# Danio rerio hnrnpa0a – Heterogeneous nuclear ribonucleoprotein A0a

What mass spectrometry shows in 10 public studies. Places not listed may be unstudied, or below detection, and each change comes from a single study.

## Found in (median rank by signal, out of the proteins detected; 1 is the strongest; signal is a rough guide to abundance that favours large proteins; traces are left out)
- endothelial cells	no. 200 of 2000 (1 study)
- larva	no. 260 of 1300 (1 study)
- ventricle	no. 550 of 5000 (1 study)
- atrium	no. 580 of 5300 (1 study)
- embryo	no. 470 of 1000 (2 studies, 180 to 760)
- heart	no. 610 of 1200 (1 study)
- PAC2 cells	no. 1500 of 6400 (1 study)
- liver	no. 1400 of 5200 (1 study)
- eye	no. 1200 of 2700 (1 study)
- larval trunk	no. 2800 of 5700 (1 study)